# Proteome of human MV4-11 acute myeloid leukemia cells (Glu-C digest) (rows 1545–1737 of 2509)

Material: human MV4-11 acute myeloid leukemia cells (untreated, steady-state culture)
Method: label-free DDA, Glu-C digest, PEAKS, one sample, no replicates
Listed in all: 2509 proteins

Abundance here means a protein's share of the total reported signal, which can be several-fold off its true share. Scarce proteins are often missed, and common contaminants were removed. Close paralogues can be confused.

NT5C2: 37 ppm; RABGGTA: 37 ppm; TKFC: 37 ppm; CES3: 37 ppm; LARP1: 37 ppm; RSRC2: 37 ppm; METTL2B: 37 ppm; MRPL19: 37 ppm.
ADI1: 37 ppm; PCYT2: 37 ppm; MRPL58: 37 ppm; TRIM27: 37 ppm; SCAF1: 37 ppm; CPT2: 37 ppm; C8orf82: 37 ppm; TMX1: 36 ppm.
AP3D1: 36 ppm; WDR36: 36 ppm; NOP53: 36 ppm; NCAPD2: 36 ppm; CMTM6: 36 ppm; FHOD1: 36 ppm; NUBP1: 36 ppm; EXOSC10: 36 ppm.
MOB1A: 36 ppm; GOLGA5: 36 ppm; SF3B6: 36 ppm; HIBADH: 36 ppm; GSTO1: 36 ppm; NIPSNAP3A: 36 ppm; NDUFB4: 35 ppm; RNASET2: 35 ppm.
TIMM10: 35 ppm; CNP: 35 ppm; PAPOLA: 35 ppm; DAP3: 35 ppm; MACO1: 35 ppm; DHX36: 35 ppm; UPF3B: 35 ppm; MRPL21: 35 ppm.
KCNE5: 35 ppm; UBL4A: 35 ppm; CEP85: 35 ppm; MCCC1: 35 ppm; QKI: 34 ppm; WDR11: 34 ppm; PWP1: 34 ppm; MRTO4: 34 ppm.
ABI1: 34 ppm; PSMB3: 34 ppm; RBM27: 34 ppm; NOL9: 34 ppm; RAB2B: 34 ppm; SFSWAP: 34 ppm; TERF2IP: 34 ppm; ZFP91: 34 ppm.
HTT: 34 ppm; CD99L2: 34 ppm; EIF2B3: 34 ppm; TELO2: 34 ppm; EHD3: 34 ppm; PSAT1: 34 ppm; PM20D2: 34 ppm; CD101: 33 ppm.
SNRPC: 33 ppm; ABCD1: 33 ppm; PCF11: 33 ppm; CBR1: 33 ppm; PRKD2: 33 ppm; GSR: 33 ppm; CTDSPL2: 33 ppm; EHBP1L1: 33 ppm.
EXOSC2: 33 ppm; TNFAIP8L2: 33 ppm; TMED8: 33 ppm; AIMP2: 33 ppm; AGA: 33 ppm; LSM1: 33 ppm; CCDC22: 33 ppm; DNAJC21: 33 ppm.
COPS4: 33 ppm; AAAS: 33 ppm; POLD4: 33 ppm; ZFAND2B: 33 ppm; DCP1A: 33 ppm; LLPH: 32 ppm; VPS26B: 32 ppm; ZNRD2: 32 ppm.
ATP6V1F: 32 ppm; ACAA1: 32 ppm; UBR5: 32 ppm; CIP2A: 32 ppm; CNGB1: 32 ppm; PTDSS1: 32 ppm; BCKDHA: 32 ppm; DPH3: 32 ppm.
TTF2: 32 ppm; ARHGEF7: 32 ppm; SAR1B: 32 ppm; RPS8: 32 ppm; DDX1: 32 ppm; GOLGA3: 32 ppm; OXA1L: 31 ppm; UBAP2: 31 ppm.
KDM1A: 31 ppm; UFD1: 31 ppm; RB1: 31 ppm; DHPS: 31 ppm; ACTR10: 31 ppm; RPS6KA1: 31 ppm; POLR1E: 31 ppm; GID8: 31 ppm.
NOP9: 31 ppm; ATP13A1: 31 ppm; WDR91: 31 ppm; MRPL24: 31 ppm; NFYA: 31 ppm; QNG1: 31 ppm; DIDO1: 31 ppm; WDR46: 31 ppm.
GIGYF2: 31 ppm; FHIP2B: 31 ppm; NPEPPS: 31 ppm; DHX37: 31 ppm; TYMS: 30 ppm; KDM3B: 30 ppm; UBN1: 30 ppm; INTS9: 30 ppm.
TESC: 30 ppm; NKTR: 30 ppm; PIN4: 30 ppm; TM9SF3: 30 ppm; RSRC1: 30 ppm; PSMB1: 30 ppm; P2RY8: 30 ppm; CDK6: 30 ppm.
RHOT2: 30 ppm; HMGCL: 30 ppm; ALDH1L2: 30 ppm; SERPINH1: 29 ppm; KHNYN: 29 ppm; TM9SF2: 29 ppm; NAT10: 29 ppm; ATF2: 29 ppm.
NOC2L: 29 ppm; AAMP: 29 ppm; IDI1: 29 ppm; ZNF330: 29 ppm; BABAM1: 29 ppm; SMAD4: 29 ppm; ANAPC1: 29 ppm; TRIM24: 29 ppm.
ALG5: 29 ppm; MRPL37: 29 ppm; CC2D1A: 29 ppm; OVCA2: 28 ppm; MCM5: 28 ppm; CSDE1: 28 ppm; F13A1: 28 ppm; SRA1: 28 ppm.
CRNKL1: 28 ppm; LZIC: 28 ppm; RFC5: 28 ppm; GMEB1: 28 ppm; TSNAX: 28 ppm; WRN: 28 ppm; HSF1: 28 ppm; FANCI: 28 ppm.
RAD23A: 28 ppm; NMT1: 28 ppm; TPX2: 28 ppm; CPNE3: 28 ppm; MATK: 28 ppm; HPRT1: 28 ppm; GPX4: 28 ppm; RASGRP2: 28 ppm.
DOCK5: 28 ppm; DUS3L: 28 ppm; NAE1: 28 ppm; THOC3: 27 ppm; SNAPIN: 27 ppm; ARF6: 27 ppm; MOGS: 27 ppm; SPTBN4: 27 ppm.
COMMD10: 27 ppm; ZNHIT6: 27 ppm; RNASEH2C: 27 ppm; RAE1: 27 ppm; GPT2: 27 ppm; DOHH: 27 ppm; CTSB: 27 ppm; USP11: 27 ppm.
FNBP4: 27 ppm.